## arhgap1 Arhgap1 protein in Danio rerio

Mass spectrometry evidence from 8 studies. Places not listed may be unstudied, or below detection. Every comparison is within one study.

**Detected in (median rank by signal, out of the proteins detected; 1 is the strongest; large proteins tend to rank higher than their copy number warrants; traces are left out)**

- telencephalon; no. 360 of 700 (1 study)
- tectum and habenula; no. 380 of 720 (1 study)
- eye; no. 760 of 2700 (1 study)
- PAC2 cells; no. 1300 of 6400 (1 study)
- larva; no. 1500 of 6000 (1 study)
- sperm; no. 2200 of 4700 (1 study)
- liver; no. 2500 of 5200 (1 study)
- atrium; no. 3200 of 5300 (1 study)
- ventricle; no. 3400 of 5000 (1 study)
- larval trunk; no. 3900 of 5700 (1 study)

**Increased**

- whole eyes of adult zebrafish | bbs1 knockout vs wild type | 2.9× (n=4)

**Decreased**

- zebrafish PAC2 embryonic cell line cultured cells | day 28 (late stationary phase) vs day 4 (early exponential phase) | 1.5× (n=3)